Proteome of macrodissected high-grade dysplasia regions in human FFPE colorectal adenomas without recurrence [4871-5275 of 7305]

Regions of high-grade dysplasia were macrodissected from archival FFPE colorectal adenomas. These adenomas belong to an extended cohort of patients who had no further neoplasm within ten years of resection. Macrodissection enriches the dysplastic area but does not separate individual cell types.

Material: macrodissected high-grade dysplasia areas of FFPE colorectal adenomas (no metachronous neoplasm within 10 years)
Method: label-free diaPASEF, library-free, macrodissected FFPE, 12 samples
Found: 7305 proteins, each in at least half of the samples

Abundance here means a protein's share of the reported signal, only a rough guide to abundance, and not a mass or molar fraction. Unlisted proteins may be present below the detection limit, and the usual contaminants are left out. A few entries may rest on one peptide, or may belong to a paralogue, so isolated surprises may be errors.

NUDT1 (Oxidized purine nucleoside triphosphate hydrolase) [25 ppm]
FOCAD (Focadhesin) [25 ppm]
UBP1 (Upstream-binding protein 1) [25 ppm]
TNIP1 (TNFAIP3-interacting protein 1) [25 ppm]
FXN (Frataxin, mitochondrial) [25 ppm]
DIS3L2 (DIS3-like exonuclease 2) [25 ppm]
TBCK (TBC domain-containing protein kinase-like protein) [25 ppm, found in 8 of 12]
POLR2I (DNA-directed RNA polymerase II subunit RPB9) [25 ppm]
HSD17B7 (3-keto-steroid reductase/17-beta-hydroxysteroid dehydrogenase 7) [25 ppm]
MAP3K6 (Mitogen-activated protein kinase kinase kinase 6) [25 ppm]
ELOVL7 (Very long chain fatty acid elongase 7) [25 ppm, found in 9 of 12]
CDC42EP1 (Cdc42 effector protein 1) [25 ppm]
LRATD2 (Protein LRATD2) [25 ppm]
MIDEAS (Mitotic deacetylase-associated SANT domain protein) [25 ppm]
FAM83E (Protein FAM83E) [25 ppm]
CRACR2B (EF-hand calcium-binding domain-containing protein 4A) [25 ppm]
C4orf33 (UPF0462 protein C4orf33) [25 ppm, found in 11 of 12]
NECTIN4 (Nectin-4) [25 ppm, found in 11 of 12]
EEPD1 (Endonuclease/exonuclease/phosphatase family domain-containing protein 1) [25 ppm, found in 11 of 12]
SIPA1L3 (Signal-induced proliferation-associated 1-like protein 3) [25 ppm]
MAP3K20 (Mitogen-activated protein kinase kinase kinase 20) [25 ppm]
MTRES1 (Mitochondrial transcription rescue factor 1) [25 ppm]
GLTP (Glycolipid transfer protein) [25 ppm]
PDE3A (cGMP-inhibited 3',5'-cyclic phosphodiesterase 3A) [25 ppm, found in 10 of 12]
APOC3 (Apolipoprotein C-III) [25 ppm]
NFYB (Nuclear transcription factor Y subunit beta) [25 ppm]
ZHX2 (Zinc fingers and homeoboxes protein 2) [25 ppm]
NFATC2 (Nuclear factor of activated T-cells, cytoplasmic 2) [25 ppm]
RFLNA (Refilin-A) [25 ppm, found in 11 of 12]
LRRC1 (Leucine-rich repeat-containing protein 1) [25 ppm]
CENPV (Centromere protein V) [25 ppm]
GPATCH4 (G patch domain-containing protein 4) [25 ppm]
CROCC2 (Ciliary rootlet coiled-coil protein 2) [25 ppm, found in 7 of 12]
TRIM27 (Zinc finger protein RFP) [25 ppm]
RAMAC (RNA guanine-N7 methyltransferase activating subunit) [25 ppm, found in 10 of 12]
SLC16A1 (Monocarboxylate transporter 1) [25 ppm]
METTL16 (RNA N(6)-adenosine-methyltransferase METTL16) [25 ppm]
GIMAP5 (GTPase IMAP family member 5) [25 ppm]
PKN1 (Serine/threonine-protein kinase N1) [25 ppm]
RPRD2 (Regulation of nuclear pre-mRNA domain-containing protein 2) [25 ppm]
EIF2AK4 (eIF-2-alpha kinase GCN2) [25 ppm]
PRPF38A (Pre-mRNA-splicing factor 38A) [25 ppm]
CLP1 (Polyribonucleotide 5'-hydroxyl-kinase Clp1) [25 ppm]
FBXL12 (F-box/LRR-repeat protein 12) [25 ppm, found in 11 of 12]
CTU1 (Cytoplasmic tRNA 2-thiolation protein 1) [25 ppm]
CABP7 (Calcium-binding protein 7) [25 ppm, found in 10 of 12]
MRPS5 (Small ribosomal subunit protein uS5m) [25 ppm]
CEMIP (Cell migration-inducing and hyaluronan-binding protein) [25 ppm, found in 11 of 12]
CRIP1 (Cysteine-rich protein 1) [25 ppm, found in 7 of 12]
UVSSA (UV-stimulated scaffold protein A) [25 ppm, found in 10 of 12]
ZKSCAN1 (Zinc finger protein with KRAB and SCAN domains 1) [25 ppm]
MANBA (Beta-mannosidase) [25 ppm]
IGHD (Immunoglobulin heavy constant delta) [25 ppm, found in 11 of 12]
PRSS8 (Prostasin) [25 ppm]
CEP97 (Centrosomal protein of 97 kDa) [25 ppm]
CGGBP1 (CGG triplet repeat-binding protein 1) [25 ppm]
RB1 (Retinoblastoma-associated protein) [25 ppm]
TMTC3 (Protein O-mannosyl-transferase TMTC3) [25 ppm]
RBBP5 (Retinoblastoma-binding protein 5) [25 ppm]
NR2C2 (Nuclear receptor subfamily 2 group C member 2) [25 ppm]
SMG5 (Nonsense-mediated mRNA decay factor SMG5) [25 ppm, found in 11 of 12]
RPL22L1 (Ribosomal protein eL22-like) [25 ppm]
UPF3B (Regulator of nonsense transcripts 3B) [25 ppm]
PARP14 (Protein mono-ADP-ribosyltransferase PARP14) [25 ppm]
NSMCE3 (Non-structural maintenance of chromosomes element 3 homolog) [25 ppm]
RBFOX2 (RNA binding protein fox-1 homolog 2) [25 ppm]
B4GALT5 (Beta-1,4-galactosyltransferase 5) [25 ppm]
NGDN (Neuroguidin) [25 ppm]
NR2F6 (Nuclear receptor subfamily 2 group F member 6) [25 ppm]
OTUD4 (OTU domain-containing protein 4) [25 ppm]
FKBP8 (Peptidyl-prolyl cis-trans isomerase FKBP8) [25 ppm]
CIC (Protein capicua homolog) [25 ppm]
RPF1 (Ribosome production factor 1) [25 ppm, found in 11 of 12]
ZFYVE16 (Zinc finger FYVE domain-containing protein 16) [25 ppm]
FKBPL (FK506-binding protein-like) [25 ppm]
TSPAN15 (Tetraspanin-15) [25 ppm]
PSEN1 (Presenilin-1) [25 ppm]
KLF13 (Krueppel-like factor 13) [25 ppm]
TMED4 (Transmembrane emp24 domain-containing protein 4) [25 ppm]
CLN5 (Bis(monoacylglycero)phosphate synthase CLN5) [25 ppm]
HYI (Putative hydroxypyruvate isomerase) [25 ppm]
SH3PXD2A (SH3 and PX domain-containing protein 2A) [25 ppm, found in 11 of 12]
QRICH1 (Transcriptional regulator QRICH1) [25 ppm]
FAM83G (Protein FAM83G) [25 ppm]
PCF11 (Pre-mRNA cleavage complex 2 protein Pcf11) [24 ppm]
EVL (Ena/VASP-like protein) [24 ppm]
TENT2 (Poly(A) RNA polymerase GLD2) [24 ppm]
BAD (Bcl2-associated agonist of cell death) [24 ppm]
RCL1 (RNA 3'-terminal phosphate cyclase-like protein) [24 ppm]
NOL9 (Polynucleotide 5'-hydroxyl-kinase NOL9) [24 ppm]
ATXN1L (Ataxin-1-like) [24 ppm]
GLCCI1 (Glucocorticoid-induced transcript 1 protein) [24 ppm, found in 11 of 12]
SCLY (Selenocysteine lyase) [24 ppm]
POLR3F (DNA-directed RNA polymerase III subunit RPC6) [24 ppm]
EPM2AIP1 (EPM2A-interacting protein 1) [24 ppm]
PPTC7 (Protein phosphatase PTC7 homolog) [24 ppm]
TSEN34 (tRNA-splicing endonuclease subunit Sen34) [24 ppm]
MAP2K4 (Dual specificity mitogen-activated protein kinase kinase 4) [24 ppm]
NIBAN1 (Protein Niban 1) [24 ppm]
AGAP3 (Arf-GAP with GTPase, ANK repeat and PH domain-containing protein 3) [24 ppm]
POLA2 (DNA polymerase alpha subunit B) [24 ppm]
SMG9 (Nonsense-mediated mRNA decay factor SMG9) [24 ppm]
MICAL3 ([F-actin]-monooxygenase MICAL3) [24 ppm]
YEATS2 (YEATS domain-containing protein 2) [24 ppm]
RAP2A (Ras-related protein Rap-2a) [24 ppm]
USP11 (Ubiquitin carboxyl-terminal hydrolase 11) [24 ppm]
EMC4 (ER membrane protein complex subunit 4) [24 ppm]
IGHV5-51 (Immunoglobulin heavy variable 5-51) [24 ppm, found in 11 of 12]
RTKN (Rhotekin) [24 ppm]
TRADD (Tumor necrosis factor receptor type 1-associated DEATH domain protein) [24 ppm]
KPNA1 (Importin subunit alpha-5) [24 ppm]
DPY19L3 (Protein C-mannosyl-transferase DPY19L3) [24 ppm]
IGHV4-28 (Immunoglobulin heavy variable 4-28) [24 ppm, found in 10 of 12]
TRIM22 (E3 ubiquitin-protein ligase TRIM22) [24 ppm]
SRA1 (Steroid receptor RNA activator 1) [24 ppm]
TMEM177 (Transmembrane protein 177) [24 ppm]
SIDT2 (SID1 transmembrane family member 2) [24 ppm]
OSBPL3 (Oxysterol-binding protein-related protein 3) [24 ppm]
HIRA (Protein HIRA) [24 ppm]
WAPL (Wings apart-like protein homolog) [24 ppm]
TARBP1 (tRNA (guanosine(18)-2'-O)-methyltransferase TARBP1) [24 ppm]
RTCA (RNA 3'-terminal phosphate cyclase) [24 ppm]
MAP4K3 (Mitogen-activated protein kinase kinase kinase kinase 3) [24 ppm]
PPP1R11 (E3 ubiquitin-protein ligase PPP1R11) [24 ppm]
BAZ2A (Bromodomain adjacent to zinc finger domain protein 2A) [24 ppm]
UBE2C (Ubiquitin-conjugating enzyme E2 C) [24 ppm]
ODAD3 (Outer dynein arm-docking complex subunit 3) [24 ppm]
PQBP1 (Polyglutamine-binding protein 1) [24 ppm]
GGT7 (Glutathione hydrolase 7) [24 ppm]
COMMD7 (COMM domain-containing protein 7) [24 ppm]
NFKBIB (NF-kappa-B inhibitor beta) [24 ppm]
NDUFA3 (NADH dehydrogenase [ubiquinone] 1 alpha subcomplex subunit 3) [24 ppm]
CACNA2D1 (Voltage-dependent calcium channel subunit alpha-2/delta-1) [24 ppm]
ZCCHC3 (Zinc finger CCHC domain-containing protein 3) [24 ppm]
STAMBPL1 (AMSH-like protease) [24 ppm]
RICTOR (Rapamycin-insensitive companion of mTOR) [24 ppm]
TNPO2 (Transportin-2) [24 ppm]
GGA1 (ADP-ribosylation factor-binding protein GGA1) [24 ppm]
GGA3 (ADP-ribosylation factor-binding protein GGA3) [24 ppm]
PTPRG (Receptor-type tyrosine-protein phosphatase gamma) [24 ppm]
CRACR2A (EF-hand calcium-binding domain-containing protein 4B) [24 ppm]
GRAMD4 (GRAM domain-containing protein 4) [24 ppm]
FCF1 (rRNA-processing protein FCF1 homolog) [24 ppm, found in 8 of 12]
ABO (Histo-blood group ABO system transferase) [24 ppm, found in 8 of 12]
FES (Tyrosine-protein kinase Fes/Fps) [24 ppm]
RMI2 (RecQ-mediated genome instability protein 2) [24 ppm]
COMMD5 (COMM domain-containing protein 5) [24 ppm]
KIF23 (Kinesin-like protein KIF23) [24 ppm]
PISD (Phosphatidylserine decarboxylase proenzyme, mitochondrial) [24 ppm]
BTAF1 (TATA-binding protein-associated factor 172) [24 ppm]
PLXDC2 (Plexin domain-containing protein 2) [24 ppm]
SORT1 (Sortilin) [24 ppm, found in 11 of 12]
PDCD2L (Programmed cell death protein 2-like) [24 ppm]
VRK3 (Serine/threonine-protein kinase VRK3) [24 ppm]
SPON1 (Spondin-1) [24 ppm, found in 10 of 12]
KIF5A (Kinesin heavy chain isoform 5A) [24 ppm, found in 10 of 12]
SMAD5 (Mothers against decapentaplegic homolog 5) [24 ppm]
PBRM1 (Protein polybromo-1) [24 ppm]
YTHDF2 (YTH domain-containing family protein 2) [24 ppm]
BCR (Breakpoint cluster region protein) [24 ppm]
VRK1 (Serine/threonine-protein kinase VRK1) [24 ppm]
COMMD10 (COMM domain-containing protein 10) [24 ppm]
CYB5R2 (NADH-cytochrome b5 reductase 2) [24 ppm]
USP4 (Ubiquitin carboxyl-terminal hydrolase 4) [24 ppm]
TMEM41A (Transmembrane protein 41A) [24 ppm]
TMEM168 (Transmembrane protein 168) [24 ppm]
RPS19BP1 (Active regulator of SIRT1) [24 ppm]
PKP1 (Plakophilin-1) [24 ppm]
MBOAT2 (Membrane-bound glycerophospholipid O-acyltransferase 2) [24 ppm]
THNSL1 (Threonine synthase-like 1) [24 ppm]
VMP1 (Vacuole membrane protein 1) [24 ppm]
HYPK (Huntingtin-interacting protein K) [24 ppm]
YY1 (Transcriptional repressor protein YY1) [24 ppm]
USF2 (Upstream stimulatory factor 2) [24 ppm]
VSNL1 (Visinin-like protein 1) [24 ppm, found in 11 of 12]
TMEM63B (Mechanosensitive cation channel TMEM63B) [24 ppm]
CIZ1 (Cip1-interacting zinc finger protein) [24 ppm]
CCDC86 (Coiled-coil domain-containing protein 86) [24 ppm]
EIF4ENIF1 (Eukaryotic translation initiation factor 4E transporter) [24 ppm]
WAC (WW domain-containing adapter protein with coiled-coil) [24 ppm]
MMRN2 (Multimerin-2) [24 ppm]
RRAGC (Ras-related GTP-binding protein C) [24 ppm]
TCEA3 (Transcription elongation factor A protein 3) [24 ppm]
RNF14 (E3 ubiquitin-protein ligase RNF14) [24 ppm]
IQGAP3 (Ras GTPase-activating-like protein IQGAP3) [24 ppm]
ACE (Angiotensin-converting enzyme) [24 ppm, found in 10 of 12]
PEAK1 (Inactive tyrosine-protein kinase PEAK1) [23 ppm]
GGA2 (ADP-ribosylation factor-binding protein GGA2) [23 ppm]
NXPE1 (NXPE family member 1) [23 ppm, found in 9 of 12]
BRD3 (Bromodomain-containing protein 3) [23 ppm, found in 10 of 12]
CD58 (Lymphocyte function-associated antigen 3) [23 ppm]
HECA (Headcase protein homolog) [23 ppm]
FREM1 (FRAS1-related extracellular matrix protein 1) [23 ppm, found in 10 of 12]
NAALADL2 (Inactive N-acetylated-alpha-linked acidic dipeptidase-like protein 2) [23 ppm]
JAGN1 (Protein jagunal homolog 1) [23 ppm]
AP5Z1 (AP-5 complex subunit zeta-1) [23 ppm]
C2 (Complement C2) [23 ppm]
FNDC3B (Fibronectin type III domain-containing protein 3B) [23 ppm]
ACYP2 (Acylphosphatase-2) [23 ppm]
ARL15 (ADP-ribosylation factor-like protein 15) [23 ppm]
SASH3 (SAM and SH3 domain-containing protein 3) [23 ppm]
STK10 (Serine/threonine-protein kinase 10) [23 ppm]
PTPRE (Receptor-type tyrosine-protein phosphatase epsilon) [23 ppm]
ECT2 (Protein ECT2) [23 ppm, found in 11 of 12]
SERPIND1 (Heparin cofactor 2) [23 ppm]
SPEN (Msx2-interacting protein) [23 ppm]
A1CF (APOBEC1 complementation factor) [23 ppm]
RBM19 (Probable RNA-binding protein 19) [23 ppm]
MAN1A2 (Mannosyl-oligosaccharide 1,2-alpha-mannosidase IB) [23 ppm]
SLC4A2 (Anion exchange protein 2) [23 ppm]
TMEM147 (BOS complex subunit TMEM147) [23 ppm, found in 11 of 12]
DGKA (Diacylglycerol kinase alpha) [23 ppm]
SMYD5 (Protein-lysine N-trimethyltransferase SMYD5) [23 ppm]
ERCC2 (General transcription and DNA repair factor IIH helicase subunit XPD) [23 ppm]
SEMA4G (Semaphorin-4G) [23 ppm]
KPNA4 (Importin subunit alpha-3) [23 ppm]
SLC30A6 (Zinc transporter 6) [23 ppm]
E2F4 (Transcription factor E2F4) [23 ppm]
DPH1 (2-(3-amino-3-carboxypropyl)histidine synthase subunit 1) [23 ppm]
ZFP91 (E3 ubiquitin-protein ligase ZFP91) [23 ppm]
SFSWAP (Splicing factor, suppressor of white-apricot homolog) [23 ppm]
BRAP (BRCA1-associated protein) [23 ppm]
GTPBP10 (GTP-binding protein 10) [23 ppm]
MAGI3 (Membrane-associated guanylate kinase, WW and PDZ domain-containing protein 3) [23 ppm]
LPCAT3 (Lysophospholipid acyltransferase 5) [23 ppm]
TAOK1 (Serine/threonine-protein kinase TAO1) [23 ppm]
HELZ2 (3'-5' exoribonuclease HELZ2) [23 ppm]
RBM34 (RNA-binding protein 34) [23 ppm]
PTGES (Prostaglandin E synthase) [23 ppm, found in 9 of 12]
CPSF4 (Cleavage and polyadenylation specificity factor subunit 4) [23 ppm]
TOP1MT (DNA topoisomerase I, mitochondrial) [23 ppm, found in 11 of 12]
C9orf72 (Guanine nucleotide exchange factor C9orf72) [23 ppm]
ATRX (Transcriptional regulator ATRX) [23 ppm]
HSP90AB2P (Putative heat shock protein HSP 90-beta 2) [23 ppm, found in 10 of 12]
MRGBP (MRG/MORF4L-binding protein) [23 ppm]
MED18 (Mediator of RNA polymerase II transcription subunit 18) [23 ppm, found in 11 of 12]
PIBF1 (Progesterone-induced-blocking factor 1) [23 ppm]
SPATS2 (Spermatogenesis-associated serine-rich protein 2) [23 ppm]
MRM2 (rRNA methyltransferase 2, mitochondrial) [23 ppm]
CHMP7 (Charged multivesicular body protein 7) [23 ppm]
ACSL4 (Long-chain-fatty-acid--CoA ligase 4) [23 ppm]
DPYD (Dihydropyrimidine dehydrogenase [NADP(+)]) [23 ppm]
NCAPH (Condensin complex subunit 2) [23 ppm]
NDUFAF5 (Arginine-hydroxylase NDUFAF5, mitochondrial) [23 ppm, found in 11 of 12]
HAUS5 (HAUS augmin-like complex subunit 5) [23 ppm]
NUB1 (NEDD8 ultimate buster 1) [23 ppm]
GPRIN3 (G protein-regulated inducer of neurite outgrowth 3) [23 ppm]
DEPTOR (DEP domain-containing mTOR-interacting protein) [23 ppm]
HOOK3 (Protein Hook homolog 3) [23 ppm]
TRAF6 (TNF receptor-associated factor 6) [23 ppm, found in 11 of 12]
CHKA (Choline kinase alpha) [23 ppm, found in 10 of 12]
CORO2A (Coronin-2A) [23 ppm]
CERS6 (Ceramide synthase 6) [23 ppm]
DNAJC1 (DnaJ homolog subfamily C member 1) [23 ppm]
HIKESHI (Protein Hikeshi) [23 ppm]
GGT6 (Glutathione hydrolase 6) [23 ppm]
SMN1 (Survival motor neuron protein) [23 ppm]
TPD52L1 (Tumor protein D53) [23 ppm, found in 11 of 12]
CDKN2AIPNL (CDKN2AIP N-terminal-like protein) [23 ppm]
EEF2K (Eukaryotic elongation factor 2 kinase) [23 ppm]
PROM2 (Prominin-2) [23 ppm, found in 8 of 12]
USP12/USP46 (Ubiquitin carboxyl-terminal hydrolase 12) [23 ppm]
SRPK2 (SRSF protein kinase 2) [23 ppm]
UBE2D1/UBE2D4 (Ubiquitin-conjugating enzyme E2 D1) [23 ppm]
WDR6 (tRNA (34-2'-O)-methyltransferase regulator WDR6) [23 ppm]
BORCS5 (BLOC-1-related complex subunit 5) [23 ppm]
DOCK11 (Dedicator of cytokinesis protein 11) [23 ppm]
CIT (Citron Rho-interacting kinase) [23 ppm]
RAPGEF1 (Rap guanine nucleotide exchange factor 1) [23 ppm]
IFT140 (Intraflagellar transport protein 140 homolog) [23 ppm]
MFAP4 (Microfibril-associated glycoprotein 4) [23 ppm]
PLSCR3 (Phospholipid scramblase 3) [23 ppm]
KRTCAP3 (Keratinocyte-associated protein 3) [23 ppm]
CDC42EP4 (Cdc42 effector protein 4) [23 ppm]
SLC39A5 (Zinc transporter ZIP5) [23 ppm, found in 11 of 12]
MICU2 (Calcium uptake protein 2, mitochondrial) [23 ppm]
CLCN3 (H(+)/Cl(-) exchange transporter 3) [23 ppm]
PPP2R1B (Serine/threonine-protein phosphatase 2A 65 kDa regulatory subunit A beta isoform) [23 ppm]
LPXN (Leupaxin) [23 ppm]
SRSF4 (Serine/arginine-rich splicing factor 4) [23 ppm]
TMEM115 (Transmembrane protein 115) [23 ppm]
RBP4 (Retinol-binding protein 4) [23 ppm, found in 11 of 12]
FYB1 (FYN-binding protein 1) [23 ppm]
DDR1 (Epithelial discoidin domain-containing receptor 1) [23 ppm]
POTEKP (Putative beta-actin-like protein 3) [23 ppm]
RETN (Resistin) [23 ppm, found in 11 of 12]
DNLZ (DNL-type zinc finger protein) [23 ppm]
FABP2 (Fatty acid-binding protein, intestinal) [23 ppm, found in 11 of 12]
RABEPK (Rab9 effector protein with kelch motifs) [23 ppm]
CD151 (CD151 antigen) [23 ppm]
HSPA13 (Heat shock 70 kDa protein 13) [23 ppm]
TRUB1 (Pseudouridylate synthase TRUB1) [23 ppm]
HRG (Histidine-rich glycoprotein) [23 ppm]
SLC44A2 (Choline transporter-like protein 2) [23 ppm]
PIGU (GPI-anchor transamidase component PIGU) [23 ppm]
NEDD1 (Protein NEDD1) [23 ppm]
RPTOR (Regulatory-associated protein of mTOR) [23 ppm]
FRK (Tyrosine-protein kinase FRK) [23 ppm]
ABL2 (Tyrosine-protein kinase ABL2) [23 ppm]
MYO15B (Unconventional myosin-XVB) [23 ppm, found in 11 of 12]
DNTTIP2 (Deoxynucleotidyltransferase terminal-interacting protein 2) [23 ppm]
TRAPPC11 (Trafficking protein particle complex subunit 11) [23 ppm]
MTA3 (Metastasis-associated protein MTA3) [23 ppm]
DHRS13 (Dehydrogenase/reductase SDR family member 13) [23 ppm]
TUFT1 (Tuftelin) [22 ppm]
FAM114A2 (Protein FAM114A2) [22 ppm]
SCAPER (S phase cyclin A-associated protein in the endoplasmic reticulum) [22 ppm]
TMEM134 (Transmembrane protein 134) [22 ppm]
SETDB1 (Histone-lysine N-methyltransferase SETDB1) [22 ppm]
DOCK8 (Dedicator of cytokinesis protein 8) [22 ppm]
HMGN4 (High mobility group nucleosome-binding domain-containing protein 4) [22 ppm]
SERPINA6 (Corticosteroid-binding globulin) [22 ppm, found in 11 of 12]
DHRS3 (Short-chain dehydrogenase/reductase 3) [22 ppm]
PAN3 (PAN2-PAN3 deadenylation complex subunit PAN3) [22 ppm]
TANC1 (Protein TANC1) [22 ppm]
ARMC6 (Armadillo repeat-containing protein 6) [22 ppm]
PLEKHG6 (Pleckstrin homology domain-containing family G member 6) [22 ppm]
SFT2D2 (Vesicle transport protein SFT2B) [22 ppm]
MRPS35 (Small ribosomal subunit protein mS35) [22 ppm]
RPUSD3 (Mitochondrial mRNA pseudouridine synthase RPUSD3) [22 ppm]
OAS1 (2'-5'-oligoadenylate synthase 1) [22 ppm]
RARRES1 (Retinoic acid receptor responder protein 1) [22 ppm, found in 9 of 12]
MACO1 (Macoilin) [22 ppm]
KHNYN (Protein KHNYN) [22 ppm]
ATP2C1 (Calcium-transporting ATPase type 2C member 1) [22 ppm]
DLGAP4 (Disks large-associated protein 4) [22 ppm]
RSAD1 (Radical S-adenosyl methionine domain-containing protein 1, mitochondrial) [22 ppm, found in 11 of 12]
SAAL1 (Protein SAAL1) [22 ppm]
BRD1 (Bromodomain-containing protein 1) [22 ppm]
RNF114 (E3 ubiquitin-protein ligase RNF114) [22 ppm]
SLC9A1 (Sodium/hydrogen exchanger 1) [22 ppm]
ITGA7 (Integrin alpha-7) [22 ppm, found in 8 of 12]
METTL2B (tRNA N(3)-cytidine methyltransferase METTL2B) [22 ppm]
USP36 (Ubiquitin carboxyl-terminal hydrolase 36) [22 ppm]
PLCD1 (1-phosphatidylinositol 4,5-bisphosphate phosphodiesterase delta-1) [22 ppm]
MGAT4B (Alpha-1,3-mannosyl-glycoprotein 4-beta-N-acetylglucosaminyltransferase B) [22 ppm]
PRPF39 (Pre-mRNA-processing factor 39) [22 ppm]
PIGT (GPI-anchor transamidase component PIGT) [22 ppm]
CAB39L (Calcium-binding protein 39-like) [22 ppm]
DENND2D (DENN domain-containing protein 2D) [22 ppm]
BPI (Bactericidal permeability-increasing protein) [22 ppm, found in 11 of 12]
SCFD2 (Sec1 family domain-containing protein 2) [22 ppm]
SPAST (Spastin) [22 ppm]
CRYZL1 (Quinone oxidoreductase-like protein 1) [22 ppm]
LMAN2L (VIP36-like protein) [22 ppm]
PRKD3/PRKD1 (Serine/threonine-protein kinase D3) [22 ppm]
MAP2K7 (Dual specificity mitogen-activated protein kinase kinase 7) [22 ppm]
SLBP (Histone RNA hairpin-binding protein) [22 ppm]
MACC1 (Metastasis-associated in colon cancer protein 1) [22 ppm, found in 9 of 12]
NOTCH1 (Neurogenic locus notch homolog protein 1) [22 ppm]
C15orf39 (Uncharacterized protein C15orf39) [22 ppm, found in 9 of 12]
THEMIS2 (Protein THEMIS2) [22 ppm]
ATR (Serine/threonine-protein kinase ATR) [22 ppm]
MDN1 (Midasin) [22 ppm]
DVL2 (Segment polarity protein dishevelled homolog DVL-2) [22 ppm]
CD163 (Scavenger receptor cysteine-rich type 1 protein M130) [22 ppm]
CARMIL2 (Capping protein, Arp2/3 and myosin-I linker protein 2) [22 ppm, found in 7 of 12]
MGAT5 (Alpha-1,6-mannosylglycoprotein 6-beta-N-acetylglucosaminyltransferase A) [22 ppm]
SYVN1 (E3 ubiquitin-protein ligase synoviolin) [22 ppm]
CSRP2 (Cysteine and glycine-rich protein 2) [22 ppm]
TCHH (Trichohyalin) [22 ppm, found in 8 of 12]
MED12 (Mediator of RNA polymerase II transcription subunit 12) [22 ppm]
PRR15L (Proline-rich protein 15-like protein) [22 ppm]
ABHD5 (1-acylglycerol-3-phosphate O-acyltransferase ABHD5) [22 ppm]
TMED3 (Transmembrane emp24 domain-containing protein 3) [22 ppm]
TMEM184C (Transmembrane protein 184C) [22 ppm]
RNF113A (E3 ubiquitin-protein ligase RNF113A) [22 ppm]
TCAF2 (TRPM8 channel-associated factor 2) [22 ppm]
PDGFRB (Platelet-derived growth factor receptor beta) [22 ppm]
UGT8 (2-hydroxyacylsphingosine 1-beta-galactosyltransferase) [22 ppm, found in 11 of 12]
ANKLE2 (Ankyrin repeat and LEM domain-containing protein 2) [22 ppm]
ARG1 (Arginase-1) [22 ppm]
KAT8 (Histone acetyltransferase KAT8) [22 ppm]
TTC9C (Tetratricopeptide repeat protein 9C) [22 ppm]
RALGAPA1 (Ral GTPase-activating protein subunit alpha-1) [22 ppm]
KLK1 (Kallikrein-1) [22 ppm, found in 8 of 12]
NCAPG (Condensin complex subunit 3) [22 ppm]
NUCKS1 (Nuclear ubiquitous casein and cyclin-dependent kinase substrate 1) [22 ppm]
CMTM4 (CKLF-like MARVEL transmembrane domain-containing protein 4) [22 ppm, found in 11 of 12]
PTPN7 (Tyrosine-protein phosphatase non-receptor type 7) [22 ppm]
ZNF280C (Zinc finger protein 280C) [22 ppm]
PALM2AKAP2 (PALM2-AKAP2 fusion protein) [22 ppm]
ACAD11 (Acyl-CoA dehydrogenase family member 11) [22 ppm, found in 11 of 12]
WDR73 (Integrator complex assembly factor WDR73) [22 ppm]
ZNF703 (Zinc finger protein 703) [22 ppm]
NKAP (NF-kappa-B-activating protein) [22 ppm]
PHF3 (PHD finger protein 3) [22 ppm]
CDH5 (Cadherin-5) [22 ppm, found in 11 of 12]
OAS2 (2'-5'-oligoadenylate synthase 2) [22 ppm, found in 11 of 12]
CLSTN1 (Calsyntenin-1) [22 ppm]
VAMP2 (Vesicle-associated membrane protein 2) [22 ppm]
CGREF1 (Cell growth regulator with EF hand domain protein 1) [22 ppm]
TRIM23 (E3 ubiquitin-protein ligase TRIM23) [22 ppm, found in 8 of 12]
ERCC6L (DNA excision repair protein ERCC-6-like) [22 ppm]
FBXO7 (F-box only protein 7) [22 ppm]
UNC13B (Protein unc-13 homolog B) [22 ppm, found in 11 of 12]
HEATR5A (HEAT repeat-containing protein 5A) [22 ppm]
RXRB (Retinoic acid receptor RXR-beta) [22 ppm]
BCL3 (B-cell lymphoma 3 protein) [22 ppm]
TSC22D1 (TSC22 domain family protein 1) [22 ppm]
N4BP1 (NEDD4-binding protein 1) [22 ppm]
CBLB (E3 ubiquitin-protein ligase CBL-B) [22 ppm]
FABP3 (Fatty acid-binding protein, heart) [22 ppm, found in 10 of 12]
CAP2 (Adenylyl cyclase-associated protein 2) [22 ppm, found in 10 of 12]
ISCU (Iron-sulfur cluster assembly enzyme ISCU) [22 ppm, found in 10 of 12]